Title: yfjT (Uncharacterized protein YfjT), Bacillus subtilis

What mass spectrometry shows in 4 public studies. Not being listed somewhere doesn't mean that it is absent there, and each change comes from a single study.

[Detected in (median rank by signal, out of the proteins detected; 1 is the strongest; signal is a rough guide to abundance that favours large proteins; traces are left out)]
  spores and germinating cells; no. 640 of 1500 (1 study)
  cultured cells; no. 820 of 1700 (2 studies, 730 to 910)
  pellicle biofilm; no. 1600 of 2500 (1 study)

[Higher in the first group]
  3% ethanol (60 min) vs untreated, in stressosome deletion strain — Bacillus subtilis PY79 cells with clean deletion of rsbRA-rsbS and all other stressosome components — 2.7× (n=3)
  3% ethanol (60 min) vs untreated, in rsbRA/rsbS stop-codon strain — Bacillus subtilis PY79 cells with stop codons in rsbRA and rsbS and deletion of other stressosome components — 5.3× (n=3)

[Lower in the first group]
  20 h vs 8 h of biofilm growth — pellicle biofilm of Bacillus subtilis NCIB 3610 — 2.2× (n=3)
  32 h vs 8 h of biofilm growth — pellicle biofilm of Bacillus subtilis NCIB 3610 — 2.5× (n=3)